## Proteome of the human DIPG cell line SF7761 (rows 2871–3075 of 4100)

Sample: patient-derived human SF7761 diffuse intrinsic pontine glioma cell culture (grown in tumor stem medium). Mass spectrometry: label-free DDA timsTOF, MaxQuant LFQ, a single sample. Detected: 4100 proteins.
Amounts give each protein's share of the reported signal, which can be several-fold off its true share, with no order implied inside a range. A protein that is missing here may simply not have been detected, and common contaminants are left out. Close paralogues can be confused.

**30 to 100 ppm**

| Gene name | Accession | Protein |
| --- | --- | --- |
| ACBD6 | Q9BR61 | Acyl-CoA-binding domain-containing protein 6 |
| ACSF3 | Q4G176 | Malonate--CoA ligase ACSF3, mitochondrial |
| AGPAT4 | Q9NRZ5 | 1-acyl-sn-glycerol-3-phosphate acyltransferase delta |
| ALG5 | Q9Y673 | Dolichyl-phosphate beta-glucosyltransferase |
| ANGEL2 | Q5VTE6 | Protein angel homolog 2 |
| ANO6 | Q4KMQ2 | Anoctamin-6 |
| APPL1 | Q9UKG1 | DCC-interacting protein 13-alpha |
| APPL2 | Q8NEU8 | DCC-interacting protein 13-beta |
| ARFGAP1 | Q8N6T3 | ADP-ribosylation factor GTPase-activating protein 1 |
| ARFGEF2 | Q9Y6D5 | Brefeldin A-inhibited guanine nucleotide-exchange protein 2 |
| ARHGEF11 | O15085 | Rho guanine nucleotide exchange factor 11 |
| ARL6IP6 | Q8N6S5 | ADP-ribosylation factor-like protein 6-interacting protein 6 |
| ATP6V0D1 | P61421 | V-type proton ATPase subunit d 1 |
| BPNT2 | Q9NX62 | Golgi-resident adenosine 3',5'-bisphosphate 3'-phosphatase |
| BRD3 | Q15059 | Bromodomain-containing protein 3 |
| C11orf68 | Q9H3H3 | UPF0696 protein C11orf68 |
| CADM4 | Q8NFZ8 | Cell adhesion molecule 4 |
| CAMK2A | Q9UQM7 | Calcium/calmodulin-dependent protein kinase type II subunit alpha |
| CAMSAP2 | Q08AD1 | Calmodulin-regulated spectrin-associated protein 2 |
| CAST | P20810 | Calpastatin |
| CBFB | Q13951 | Core-binding factor subunit beta |
| CCDC124 | Q96CT7 | Coiled-coil domain-containing protein 124 |
| CCDC22 | O60826 | Coiled-coil domain-containing protein 22 |
| CCNY | Q8ND76 | Cyclin-Y |
| CD2BP2 | O95400 | CD2 antigen cytoplasmic tail-binding protein 2 |
| CDC42EP3 | Q9UKI2 | Cdc42 effector protein 3 |
| CFAP20 | Q9Y6A4 | Cilia- and flagella-associated protein 20 |
| CHDH | Q8NE62 | Choline dehydrogenase, mitochondrial |
| CIP2A | Q8TCG1 | Protein CIP2A |
| CLASP2 | O75122 | CLIP-associating protein 2 |
| CLCC1 | Q96S66 | Chloride channel CLIC-like protein 1 |
| CLCN6 | P51797 | H(+)/Cl(-) exchange transporter 6 |
| CMTR1 | Q8N1G2 | Cap-specific mRNA (nucleoside-2'-O-)-methyltransferase 1 |
| CNOT3 | O75175 | CCR4-NOT transcription complex subunit 3 |
| CNTNAP1 | P78357 | Contactin-associated protein 1 |
| COG2 | Q14746 | Conserved oligomeric Golgi complex subunit 2 |
| CPPED1 | Q9BRF8 | Serine/threonine-protein phosphatase CPPED1 |
| CPS1 | P31327 | Carbamoyl-phosphate synthase [ammonia], mitochondrial |
| CREBBP | Q92793 | CREB-binding protein |
| CTH | P32929 | Cystathionine gamma-lyase |
| CUL4B | Q13620 | Cullin-4B |
| DAGLB | Q8NCG7 | Diacylglycerol lipase-beta |
| DCX | O43602 | Neuronal migration protein doublecortin |
| DECR2 | Q9NUI1 | Peroxisomal 2,4-dienoyl-CoA reductase [(3E)-enoyl-CoA-producing] |
| DGLUCY | Q7Z3D6 | D-glutamate cyclase, mitochondrial |
| DHRS7B | Q6IAN0 | Dehydrogenase/reductase SDR family member 7B |
| DNAAF5 | Q86Y56 | Dynein axonemal assembly factor 5 |
| DOCK1 | Q14185 | Dedicator of cytokinesis protein 1 |
| DYRK1A | Q13627 | Dual specificity tyrosine-phosphorylation-regulated kinase 1A |
| EDEM3 | Q9BZQ6 | ER degradation-enhancing alpha-mannosidase-like protein 3 |
| EDIL3 | O43854 | EGF-like repeat and discoidin I-like domain-containing protein 3 |
| ELP4 | Q96EB1 | Elongator complex protein 4 |
| ERCC2 | P18074 | General transcription and DNA repair factor IIH helicase subunit XPD |
| ERI1 | Q8IV48 | 3'-5' exoribonuclease 1 |
| EXOC3 | O60645 | Exocyst complex component 3 |
| EXOC6B | Q9Y2D4 | Exocyst complex component 6B |
| EXOG | Q9Y2C4 | Nuclease EXOG, mitochondrial |
| EXTL3 | O43909 | Exostosin-like 3 |
| FCSK | Q8N0W3 | L-fucose kinase |
| FN1 | P02751 | Fibronectin |
| FNBP4 | Q8N3X1 | Formin-binding protein 4 |
| FNTB | P49356 | Protein farnesyltransferase subunit beta |
| FOXK2 | Q01167 | Forkhead box protein K2 |
| FRYL | O94915 | Protein furry homolog-like |
| GATAD2A | Q86YP4 | Transcriptional repressor p66-alpha |
| GMPPB | Q9Y5P6 | Mannose-1-phosphate guanylyltransferase catalytic subunit beta |
| GOLGA2 | Q08379 | Golgin subfamily A member 2 |
| GPD1L | Q8N335 | Glycerol-3-phosphate dehydrogenase 1-like protein |
| GRWD1 | Q9BQ67 | Glutamate-rich WD repeat-containing protein 1 |
| GSDME | O60443 | Gasdermin-E |
| GXYLT1 | Q4G148 | Glucoside xylosyltransferase 1 |
| HAUS6 | Q7Z4H7 | HAUS augmin-like complex subunit 6 |
| HBS1L | Q9Y450 | HBS1-like protein |
| HDAC3 | O15379 | Histone deacetylase 3 |
| HDAC4 | P56524 | Histone deacetylase 4 |
| HEATR3 | Q7Z4Q2 | HEAT repeat-containing protein 3 |
| HECTD1 | Q9ULT8 | E3 ubiquitin-protein ligase HECTD1 |
| HIKESHI | Q53FT3 | Protein Hikeshi |
| HNRNPUL2 | Q1KMD3 | Heterogeneous nuclear ribonucleoprotein U-like protein 2 |
| HS1BP3 | Q53T59 | HCLS1-binding protein 3 |
| IDE | P14735 | Insulin-degrading enzyme |
| IDH3G | P51553 | Isocitrate dehydrogenase [NAD] subunit gamma, mitochondrial |
| IGF1R | P08069 | Insulin-like growth factor 1 receptor |
| IKBIP | Q70UQ0 | Inhibitor of nuclear factor kappa-B kinase-interacting protein |
| IQGAP2 | Q13576 | Ras GTPase-activating-like protein IQGAP2 |
| ITFG1 | Q8TB96 | T-cell immunomodulatory protein |
| IVNS1ABP | Q9Y6Y0 | Influenza virus NS1A-binding protein |
| KANK1 | Q14678 | KN motif and ankyrin repeat domain-containing protein 1 |
| LAMP5 | Q9UJQ1 | Lysosome-associated membrane glycoprotein 5 |
| LAMTOR5 | O43504 | Ragulator complex protein LAMTOR5 |
| LPP | Q93052 | Lipoma-preferred partner |
| MAD2L1 | Q13257 | Mitotic spindle assembly checkpoint protein MAD2A |
| MANF | P55145 | Mesencephalic astrocyte-derived neurotrophic factor |
| MARCHF5 | Q9NX47 | E3 ubiquitin-protein ligase MARCHF5 |
| MARS2 | Q96GW9 | Methionine--tRNA ligase, mitochondrial |
| MBOAT7 | Q96N66 | Membrane-bound acylglycerophosphatidylinositol O-acyltransferase MBOAT7 |
| MCU | Q8NE86 | Calcium uniporter protein, mitochondrial |
| MPZL1 | O95297 | Myelin protein zero-like protein 1 |
| MRPL2 | Q5T653 | Large ribosomal subunit protein uL2m |
| MRPL22 | Q9NWU5 | Large ribosomal subunit protein uL22m |
| MRPS33 | Q9Y291 | Small ribosomal subunit protein mS33 |
| MRRF | Q96E11 | Ribosome-recycling factor, mitochondrial |
| MTARC1 | Q5VT66 | Mitochondrial amidoxime-reducing component 1 |
| MTCL2 | O94964 | Microtubule cross-linking factor 2 |
| MTHFD1L | Q6UB35 | Monofunctional C1-tetrahydrofolate synthase, mitochondrial |
| MYO6 | Q9UM54 | Unconventional myosin-VI |
| NAA50 | Q9GZZ1 | N-alpha-acetyltransferase 50 |
| NAPG | Q99747 | Gamma-soluble NSF attachment protein |
| NAPRT | Q6XQN6 | Nicotinate phosphoribosyltransferase |
| NARS2 | Q96I59 | Asparaginyl-tRNA synthetase |
| NCAPG2 | Q86XI2 | Condensin-2 complex subunit G2 |
| NEDD4L | Q96PU5 | E3 ubiquitin-protein ligase NEDD4-like |
| NEMF | O60524 | Ribosome quality control complex subunit NEMF |
| NID1 | P14543 | Nidogen-1 |
| NOTCH2 | Q04721 | Neurogenic locus notch homolog protein 2 |
| NT5DC3 | Q86UY8 | 5'-nucleotidase domain-containing protein 3 |
| NUDT16 | Q96DE0 | U8 snoRNA-decapping enzyme |
| NUP107 | P57740 | Nuclear pore complex protein Nup107 |
| NUP58 | Q9BVL2 | Nucleoporin p58/p45 |
| NXF1 | Q9UBU9 | Nuclear RNA export factor 1 |
| OAS3 | Q9Y6K5 | 2'-5'-oligoadenylate synthase 3 |
| OGFOD1 | Q8N543 | Prolyl 3-hydroxylase OGFOD1 |
| OGFOD3 | Q6PK18 | 2-oxoglutarate and iron-dependent oxygenase domain-containing protein 3 |
| ORC3 | Q9UBD5 | Origin recognition complex subunit 3 |
| OSBPL9 | Q96SU4 | Oxysterol-binding protein-related protein 9 |
| PDCD10 | Q9BUL8 | Programmed cell death protein 10 |
| PDCD5 | O14737 | Programmed cell death protein 5 |
| PI4K2A | Q9BTU6 | Phosphatidylinositol 4-kinase type 2-alpha |
| PIGU | Q9H490 | GPI-anchor transamidase component PIGU |
| PIP5K1A | Q99755 | Phosphatidylinositol 4-phosphate 5-kinase type-1 alpha |
| PITHD1 | Q9GZP4 | PITH domain-containing protein 1 |
| PJA2 | O43164 | E3 ubiquitin-protein ligase Praja-2 |
| PLA2G4A | P47712 | Cytosolic phospholipase A2 |
| PLCB3 | Q01970 | 1-phosphatidylinositol 4,5-bisphosphate phosphodiesterase beta-3 |
| POLR1C | O15160 | DNA-directed RNA polymerases I and III subunit RPAC1 |
| POLR2A | P24928 | DNA-directed RNA polymerase II subunit RPB1 |
| POLR3F | Q9H1D9 | DNA-directed RNA polymerase III subunit RPC6 |
| POMK | Q9H5K3 | Protein O-mannose kinase |
| PPID | Q08752 | Peptidyl-prolyl cis-trans isomerase D |
| PPIL1 | Q9Y3C6 | Peptidyl-prolyl cis-trans isomerase-like 1 |
| PPM1B | O75688 | Protein phosphatase 1B |
| PPT2 | Q9UMR5 | Lysosomal thioesterase PPT2 |
| PREP | P48147 | Prolyl endopeptidase |
| PRPF39 | Q86UA1 | Pre-mRNA-processing factor 39 |
| PSME4 | Q14997 | Proteasome activator complex subunit 4 |
| PTGIS | Q16647 | Prostacyclin synthase |
| PTPN1 | P18031 | Tyrosine-protein phosphatase non-receptor type 1 |
| RAB12 | Q6IQ22 | Ras-related protein Rab-12 |
| RAB29 | O14966 | Ras-related protein Rab-7L1 |
| RAD50 | Q92878 | DNA repair protein RAD50 |
| RBM15 | Q96T37 | RNA-binding protein 15 |
| RBM33 | Q96EV2 | RNA-binding protein 33 |
| RELA | Q04206 | Transcription factor p65 |
| RFC1 | P35251 | Replication factor C subunit 1 |
| RFT1 | Q96AA3 | Man(5)GlcNAc(2)-PP-dolichol translocation protein RFT1 |
| RHOG | P84095 | Rho-related GTP-binding protein RhoG |
| RNASET2 | O00584 | Ribonuclease T2 |
| RNF20 | Q5VTR2 | E3 ubiquitin-protein ligase BRE1A |
| RPIA | P49247 | Ribose-5-phosphate isomerase |
| RWDD1 | Q9H446 | RWD domain-containing protein 1 |
| S100A1 | P23297 | Protein S100-A1 |
| SEH1L | Q96EE3 | Nucleoporin SEH1 |
| SHOC2 | Q9UQ13 | Leucine-rich repeat protein SHOC-2 |
| SIPA1L1 | O43166 | Signal-induced proliferation-associated 1-like protein 1 |
| SIRT5 | Q9NXA8 | NAD-dependent protein deacylase sirtuin-5, mitochondrial |
| SLC25A20 | O43772 | Mitochondrial carnitine/acylcarnitine carrier protein |
| SMAD3/SMAD2/SMAD9 | P84022 | Mothers against decapentaplegic homolog 3 |
| SMYD3 | Q9H7B4 | Histone-lysine N-methyltransferase SMYD3 |
| SNW1 | Q13573 | SNW domain-containing protein 1 |
| SPTLC1 | O15269 | Serine palmitoyltransferase 1 |
| SQLE | Q14534 | Squalene monooxygenase |
| SREK1 | Q8WXA9 | Splicing regulatory glutamine/lysine-rich protein 1 |
| SRPK2 | P78362 | SRSF protein kinase 2 |
| STAG2 | Q8N3U4 | Cohesin subunit SA-2 |
| STX18 | Q9P2W9 | Syntaxin-18 |
| SUPT3H | O75486 | Transcription initiation protein SPT3 homolog |
| SUPV3L1 | Q8IYB8 | ATP-dependent RNA helicase SUPV3L1, mitochondrial |
| TAF5 | Q15542 | Transcription initiation factor TFIID subunit 5 |
| TAF9 | Q16594 | Transcription initiation factor TFIID subunit 9 |
| TBC1D23 | Q9NUY8 | TBC1 domain family member 23 |
| TCEAL6 | Q6IPX3 | Transcription elongation factor A protein-like 6 |
| TFB2M | Q9H5Q4 | Dimethyladenosine transferase 2, mitochondrial |
| THOC1 | Q96FV9 | THO complex subunit 1 |
| TMEM160 | Q9NX00 | Transmembrane protein 160 |
| TMEM186 | Q96B77 | Transmembrane protein 186 |
| TMEM231 | Q9H6L2 | Transmembrane protein 231 |
| TMLHE | Q9NVH6 | Trimethyllysine dioxygenase, mitochondrial |
| TOMM40L | Q969M1 | Mitochondrial import receptor subunit TOM40B |
| TRIM25 | Q14258 | E3 ubiquitin/ISG15 ligase TRIM25 |
| TTC5 | Q8N0Z6 | Tetratricopeptide repeat protein 5 |
| UAP1L1 | Q3KQV9 | UDP-N-acetylhexosamine pyrophosphorylase-like protein 1 |
| UBE2L6 | O14933 | Ubiquitin/ISG15-conjugating enzyme E2 L6 |
| UBE4B | O95155 | Ubiquitin conjugation factor E4 B |
| UBR5 | O95071 | E3 ubiquitin-protein ligase UBR5 |
| URI1 | O94763 | Unconventional prefoldin RPB5 interactor 1 |
| UTRN | P46939 | Utrophin |
| VPS35L | Q7Z3J2 | VPS35 endosomal protein-sorting factor-like |
| VPS52 | Q8N1B4 | Vacuolar protein sorting-associated protein 52 homolog |
| VRK1 | Q99986 | Serine/threonine-protein kinase VRK1 |
| WDR44 | Q5JSH3 | WD repeat-containing protein 44 |
| WIZ | O95785 | Protein Wiz |
| YIPF5 | Q969M3 | Protein YIPF5 |
| YTHDF3 | Q7Z739 | YTH domain-containing family protein 3 |
| ZC3HC1 | Q86WB0 | Zinc finger C3HC-type protein 1 |
| ZMPSTE24 | O75844 | CAAX prenyl protease 1 homolog |